# yclF – Uncharacterized transporter YclF in Bacillus subtilis [P94408]

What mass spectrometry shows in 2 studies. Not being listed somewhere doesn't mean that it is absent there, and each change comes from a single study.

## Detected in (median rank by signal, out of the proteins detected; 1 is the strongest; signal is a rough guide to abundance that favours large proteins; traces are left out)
  cultured cells  no. 770 of 1900 (2 studies, 550 to 980)

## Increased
  rsbRA and rsbS stop codons with other stressosome component deletions vs wild type, untreated, in Bacillus subtilis PY79 cells with stop codons in rsbRA and rsbS and deletion of other stressosome components vs Bacillus subtilis PY79 wild-type cells: 2.2x (n=3)

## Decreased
  3% ethanol (60 min) vs untreated, in rsbRA/rsbS stop-codon strain, in Bacillus subtilis PY79 cells with stop codons in rsbRA and rsbS and deletion of other stressosome components: 3.3x (n=3)